# Cell division protein ftsZ, putative, expressed (LOC_Os03g44420), Oryza sativa

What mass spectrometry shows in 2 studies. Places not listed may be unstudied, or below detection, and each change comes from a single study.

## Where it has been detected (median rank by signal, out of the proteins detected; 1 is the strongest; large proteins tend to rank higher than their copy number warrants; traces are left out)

shoot  rank 1800 of 4300 (1 study)
shoot (Oryza sativa with Rhizoctonia solani)  rank 1800 of 4300 (1 study)
anther  rank 1400 of 2000 (1 study)